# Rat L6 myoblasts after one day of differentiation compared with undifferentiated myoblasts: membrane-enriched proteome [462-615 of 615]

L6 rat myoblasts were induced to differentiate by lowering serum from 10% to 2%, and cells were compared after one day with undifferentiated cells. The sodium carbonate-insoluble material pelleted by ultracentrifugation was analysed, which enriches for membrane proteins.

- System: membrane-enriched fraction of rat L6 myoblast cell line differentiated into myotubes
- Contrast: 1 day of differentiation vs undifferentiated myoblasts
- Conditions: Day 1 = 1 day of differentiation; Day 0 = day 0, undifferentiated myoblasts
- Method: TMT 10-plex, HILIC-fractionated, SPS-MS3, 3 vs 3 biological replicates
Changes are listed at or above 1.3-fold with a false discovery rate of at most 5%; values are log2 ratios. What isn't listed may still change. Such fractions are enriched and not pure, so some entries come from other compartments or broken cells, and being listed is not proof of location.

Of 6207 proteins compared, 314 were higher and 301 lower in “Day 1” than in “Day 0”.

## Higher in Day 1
Gene name	Protein id	Name	Log2 ratio	Same direction in	q
Coasy	Q5XIA5	Coenzyme A synthase	+0.4	3/3	0.02
Get1	Q6P6S5	Guided entry of tail-anchored proteins factor 1	+0.4	3/3	0.009
Gstm5	Q9Z1B2	Glutathione S-transferase Mu 5	+0.4	3/3	0.03
Map1a	A0A0G2K5C6	Isoform of P34926, Microtubule-associated protein 1A	+0.4	3/3	0.009
Nxn	D4A0M2	Nucleoredoxin (Predicted), isoform CRA_a	+0.4	3/3	0.04
Tor3a	Q5M936	Torsin-3A	+0.4	3/3	0.004
Filip1	F1LM79	Isoform of Q8K4T4, Filamin-A-interacting protein 1	+0.4	3/3	0.01
Frg1	D3ZZK8	Protein Frg1	+0.4	3/3	0.02
Tp53bp1	F1M842	Protein Tp53bp1	+0.4	3/3	0.02
Trim72	A0JPQ4	Tripartite motif-containing protein 72	+0.4	3/3	0.03
Inpp4a	D3ZBL5	Isoform of Q62784, Type I inositol 3,4-bisphosphate 4-phosphatase	+0.4	3/3	0.02
Mid1	P82458	E3 ubiquitin-protein ligase Midline-1	+0.4	3/3	0.004
Wdr37	D3ZQ02	Protein Wdr37	+0.4	3/3	0.04
Nfkb1	Q63369	Nuclear factor NF-kappa-B p105 subunit	+0.4	3/3	0.004
Lima1	F1LR10	LIM domain and actin-binding protein 1	+0.4	3/3	0.01
Musk	Q62838	Muscle, skeletal receptor tyrosine protein kinase	+0.4	3/3	0.006
Aptx	Q8K4H4	Aprataxin	+0.4	3/3	0.03
Tmem120b	M0R6Y6	Protein Tmem120b	+0.4	3/3	0.01
Lmod3	D4A871	Protein Lmod3	+0.4	3/3	0.01
Abr	A0A0G2JTR4	Active breakpoint cluster region-related protein	+0.4	3/3	0.01
Gnai3	P08753	Guanine nucleotide-binding protein G(i) subunit alpha-3	+0.4	3/3	0.006
Mff	A0A0G2KAL9	Isoform of Q4KM98, Mitochondrial fission factor	+0.4	3/3	0.03
Abce1	D3ZD23	ATP-binding cassette, sub-family E (OABP), member 1	+0.4	3/3	0.005
Cdkn1a	Q64315	Cyclin-dependent kinase inhibitor 1A	+0.4	3/3	0.01
PVR	Q5U334	Poliovirus receptor	+0.4	3/3	0.005
Acbd6	Q5RJK8	Acyl-CoA-binding domain-containing protein 6	+0.4	3/3	0.02
Ppil1	Q4KLI4	Peptidyl-prolyl cis-trans isomerase	+0.4	3/3	0.02
Cap2	P52481	Adenylyl cyclase-associated protein 2	+0.4	3/3	0.007
Npc2	F7FJQ3	Niemann Pick type C2	+0.4	3/3	0.007
Ltbp1	D3ZAA3	Isoform of Q00918, Latent transforming growth factor beta binding protein 1	+0.4	3/3	0.008
Ctsa	Q6AYS3	Protective protein for beta-galactosidase	+0.4	3/3	0.01
Bdh2	A0A0A0MXX5	Isoform of D4A1J4, 3-hydroxybutyrate dehydrogenase type 2	+0.4	3/3	0.02
Hspb8	Q9EPX0	Heat shock protein beta-8	+0.4	3/3	0.01
Timm8a	Q9WVA1	Mitochondrial import inner membrane translocase subunit Tim8 A	+0.4	3/3	0.03
Apbb1	P46933	Amyloid beta precursor protein binding family B member 1	+0.4	3/3	0.009
Tagln	A0A0G2JWK7	Isoform of P31232, Transgelin	+0.4	3/3	0.01
Macf1	A0A0G2K9T4	Isoform of D3ZHV2, Microtubule-actin cross-linking factor 1	+0.4	3/3	0.007
Ckmt2	P09605	Creatine kinase S-type, mitochondrial	+0.4	3/3	0.01
Dohh	Q5PPJ4	Deoxyhypusine hydroxylase	+0.4	3/3	0.02
Fhl2	O35115	Four and a half LIM domains protein 2	+0.4	3/3	0.009
Dhfr	B0BMV8	Isoform of Q920D2, Dihydrofolate reductase	+0.4	3/3	0.04
Fam171a2	D3ZT47	Protein Fam171a2	+0.4	3/3	0.006
Ube2d3	F1LYM2	Isoform of P61078, Ubiquitin-conjugating enzyme E2 D3	+0.4	3/3	0.05
P4ha2	D3ZGT6	Procollagen-proline, 2-oxoglutarate 4-dioxygenase (Proline 4-hydroxylase), alpha II polypeptide (Predicted), isoform CRA_a	+0.4	3/3	0.01
Utp14a	D3ZZY2	Protein Utp14a	+0.4	3/3	0.02
Drg2	A0A0G2KAI8	Protein Drg2	+0.4	3/3	0.009
Ampd1	P10759	AMP deaminase 1	+0.4	3/3	0.03
Faah	P97612	Fatty-acid amide hydrolase 1	+0.4	3/3	0.03
Mef2a	A0A0G2JT35	Isoform of Q2MJT0, Myocyte-specific enhancer factor 2A	+0.4	3/3	0.02
Ppp1cc	P63088	Serine/threonine-protein phosphatase PP1-gamma catalytic subunit	+0.4	3/3	0.02
Klc4	Q5PQM2	Kinesin light chain 4	+0.4	3/3	0.03
Vps37c	B5DFF4	Protein LOC100910929	+0.4	3/3	0.03
Mvp	Q62667	Major vault protein	+0.4	3/3	0.01
Ppp1cb	P62142	Serine/threonine-protein phosphatase PP1-beta catalytic subunit	+0.4	3/3	0.01
Camlg	Q6DGG9	Guided entry of tail-anchored proteins factor CAMLG	+0.4	3/3	0.006
Usp13	D3ZDI9	Protein Usp13	+0.4	3/3	0.009
Lrrn4cl	D4A8U4	Protein Lrrn4cl	+0.4	3/3	0.01
Bpgm	Q7TP58	Phosphoglycerate mutase	+0.4	3/3	0.01
Chchd4	Q5BJN5	Mitochondrial intermembrane space import and assembly protein 40	+0.4	3/3	0.03
Rdh5	A0A0G2K1R4	Protein Rdh5	+0.4	3/3	0.007
Sema3b	D3ZHJ3	Protein Sema3b	+0.4	3/3	0.01
Rnaset2	D3ZCH6	Isoform of A0A0G2K9L0, Protein Rnaset2	+0.4	3/3	0.03
Man2b2	A0A0G2K8F6	Alpha-mannosidase	+0.4	3/3	0.01
Mmp11	Q499S5	Stromelysin-3	+0.4	3/3	0.03
Mapk8ip3	E9PSK7	C-Jun-amino-terminal kinase-interacting protein 3	+0.4	3/3	0.02
Slc8a1	R9PXX8	Isoform of Q01728, Sodium/calcium exchanger 1	+0.4	3/3	0.007
Cyb5r1	G3V9S0	Isoform of Q5EB81, NADH-cytochrome b5 reductase	+0.4	3/3	0.006
Cul7	A0A0H2UHP4	Isoform of D3ZEF4, Cullin-7	+0.4	3/3	0.01
Lman2l	F7F3Z1	Lectin, mannose-binding 2-like (Predicted), isoform CRA_c	+0.4	3/3	0.02
Ccdc88a	D3ZYD7	Protein Ccdc88a	+0.4	3/3	0.01
Nkap	Q4V7C9	NF-kappa-B-activating protein	+0.4	3/3	0.02
Dusp27	D3ZRM0	Protein Dusp27	+0.4	3/3	0.008
Fem1a	Q4V890	Protein fem-1 homolog A	+0.4	3/3	0.01
Acsl3	Q63151	Fatty acid CoA ligase Acsl3	+0.4	3/3	0.01
Klhl13	F1LM44	Kelch-like 13 (Drosophila)	+0.4	3/3	0.01
Sirt5	Q68FX9	NAD-dependent protein deacylase sirtuin-5, mitochondrial	+0.4	3/3	0.01
Ccdc6	D4AEK9	Protein Ccdc6	+0.4	3/3	0.03
Aagab	Q9R0Z7	Alpha- and gamma-adaptin-binding protein p34	+0.4	3/3	0.02
Pdlim7	Q9Z1Z9	PDZ and LIM domain protein 7	+0.4	3/3	0.009
Rplp1	P19944	Large ribosomal subunit protein P1	+0.4	3/3	0.03
Hnrnpll	D4A3E1	Protein Hnrnpll	+0.4	3/3	0.01
Neu1	Q6MG70	Isoform of Q99PW3, Neuraminidase 1	+0.4	3/3	0.01
Q4G008	Q4G008	Uncharacterized protein KIAA0930 homolog	+0.4	3/3	0.03

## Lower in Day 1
Gene name	Protein id	Description	Log2 ratio	Same direction in	q
Wbscr17	A0A096MIV6	Protein Wbscr17	-0.4	3/3	0.01
Snrpd1	B2RZB7	Protein Snrpd1	-0.4	3/3	0.03
Lrig1	D3ZD84	Protein Lrig1	-0.4	3/3	0.009
Ndc1	Q6AXN4	Nucleoporin NDC1	-0.4	3/3	0.02
Casc4	D3ZW58	Protein Casc4	-0.4	3/3	0.007
Atp6ap2	Q6AXS4	Renin receptor	-0.4	3/3	0.01
Alg8	E9PT91	Protein Alg8	-0.4	3/3	0.04
Cyp2d4	Q64680	Cytochrome P450 2D4	-0.4	3/3	0.004
Ubr5	Q62671	E3 ubiquitin-protein ligase UBR5	-0.4	3/3	0.02
Ddr2	F7EVN7	Protein Ddr2	-0.4	3/3	0.01
Slit2	F1MA79	Isoform of Q9WVC1, Slit homolog 2 protein	-0.4	3/3	0.008
Chst15	G3V838	Isoform of Q8CHI9, Sulfotransferase	-0.4	3/3	0.01
Rgs17	F1M0G0	Protein Rgs17	-0.4	3/3	0.04
Dlgap5	B1WC75	Dlgap5 protein	-0.4	3/3	0.03
Anln	D4A0V6	Protein Anln	-0.4	3/3	0.03
Epb41l1	A0A0G2K0F3	Isoform of Q9WTP0, Band 4.1-like protein 1	-0.4	3/3	0.02
Mme	P07861	Neprilysin	-0.4	3/3	0.008
Lrrc75a	F1LUK1	Protein Lrrc75a	-0.4	3/3	0.04
Tm7sf3	Q5FVF4	Transmembrane 7 superfamily member 3	-0.4	3/3	0.009
Ext2	A0A0G2KAH7	Protein Ext2	-0.4	3/3	0.01
Tpd52l2	Q6PCT3	Tumor protein D54	-0.4	3/3	0.004
Mrpl27	D3ZTW8	Mitochondrial ribosomal protein L27 (Predicted), isoform CRA_a	-0.4	3/3	0.05
Dpysl3	Q62952	Dihydropyrimidinase-related protein 3	-0.4	3/3	0.01
Tnfsf18	D4A3I1	Protein Tnfsf18	-0.4	3/3	0.004
Adgra2	D4ADC7	Protein Adgra2	-0.4	3/3	0.006
Cbx5	B2RYU7	Cbx5 protein	-0.4	3/3	0.02
Ralb	P36860	Ras-related protein Ral-B	-0.4	3/3	0.03
Thoc2	A0A0G2K8V3	Protein Thoc2	-0.4	3/3	0.007
Htt	G3V9P7	Isoform of P51111, Huntingtin	-0.4	3/3	0.006
Epha4	D3ZZK3	Receptor protein-tyrosine kinase	-0.4	3/3	0.008
Ccdc80	Q6QD51	Coiled-coil domain-containing protein 80	-0.4	3/3	0.02
Vti1a	Q9JI51	Vesicle transport through interaction with t-SNAREs homolog 1A	-0.4	3/3	0.04
Atp8b2	D4A509	Phospholipid-transporting ATPase	-0.4	3/3	0.03
Jup	Q6P0K8	Junction plakoglobin	-0.4	3/3	0.02
Ror1	D3ZZ97	Tyrosine-protein kinase transmembrane receptor	-0.4	3/3	0.007
Snrpd3	M0R907	Protein Snrpd3	-0.4	3/3	0.02
St3gal2	G3V8B2	Isoform of Q11205, CMP-N-acetylneuraminate-beta-galactosamide-alpha-2,3-sialyltransferase 2	-0.4	3/3	0.01
Sgcg	Q5XID6	Protein Sgcg	-0.4	3/3	0.03
Tkt	P50137	Transketolase	-0.4	3/3	0.009
Tra2a	B1WC25	Protein Tra2a	-0.4	3/3	0.01
Znf22	Q9ERU2	Zinc finger protein 22	-0.4	3/3	0.01
St3gal5	Q68G12	Lactosylceramide alpha-2,3-sialyltransferase	-0.4	3/3	0.01
Uhrf1	A0A0G2JT07	Isoform of Q7TPK1, E3 ubiquitin-protein ligase UHRF1	-0.4	3/3	0.03
RGD1309362	Q4V797	Interferon-gamma-inducible GTPase Ifgga1 protein	-0.4	3/3	0.008
Itga1	P18614	Integrin alpha-1	-0.4	3/3	0.03
Rad21	Q4KLH7	Protein Rad21	-0.4	3/3	0.005
Pole	D3Z8X4	DNA polymerase	-0.4	3/3	0.03
Fam3c	A0A0G2JUB0	Isoform of Q810F4, Protein FAM3C	-0.4	3/3	0.01
Nup153	G3V662	Isoform of P49791, Nuclear pore complex protein Nup153	-0.4	3/3	0.007
Epb41l4a	B5DEZ0	Erythrocyte protein band 4.1-like 4a	-0.4	3/3	0.01
Pi4k2b	Q5XIL2	Phosphatidylinositol 4-kinase type 2-beta	-0.4	3/3	0.009
Tram1l1	D4A038	Translocating chain-associated membrane protein	-0.4	3/3	0.01
Slc39a11	Q6P6S2	Zinc transporter ZIP11	-0.4	3/3	0.03
Ptprd	M0RB22	Protein Ptprd	-0.4	3/3	0.01
Phactr4	M0R7T1	Phosphatase and actin regulator	-0.4	3/3	0.01
Surf6	Q5BJZ4	Protein Surf6	-0.4	3/3	0.02
Lrrc16a	A0A0G2JXG7	Protein Lrrc16a	-0.4	3/3	0.01
Smpdl3b	Q4V7D9	Protein Smpdl3b	-0.4	3/3	0.01
Slc39a6	Q4V887	Zinc transporter ZIP6	-0.4	3/3	0.008
Incenp	A0A0G2K0Q6	Protein Incenp	-0.4	3/3	0.009
Ripor2	Q7TP54	Rho family-interacting cell polarization regulator 2	-0.4	3/3	0.009
Racgap1	B2GV02	Protein Racgap1	-0.4	3/3	0.03
Fam234b	D3ZWJ9	Protein FAM234B	-0.4	3/3	0.01
Frmd6	F1LR29	Isoform of Q8VII0, FERM domain-containing protein 6	-0.4	3/3	0.04
Slc6a9	P28572	Sodium- and chloride-dependent glycine transporter 1	-0.4	3/3	0.009
Rfc2	Q641W4	Replication factor C subunit 2	-0.4	3/3	0.01
Nradd	Q8K5A9	Death domain-containing membrane protein NRADD	-0.4	3/3	0.01
Snrpa	Q5U214	Protein Snrpa	-0.4	3/3	0.03
Fubp1	Q32PX7	Far upstream element-binding protein 1	-0.4	3/3	0.02
Creb3l1	Q66HA2	Cyclic AMP-responsive element-binding protein 3-like protein 1	-0.4	3/3	0.02
Trim59	B5DF13	Protein Trim59	-0.4	3/3	0.01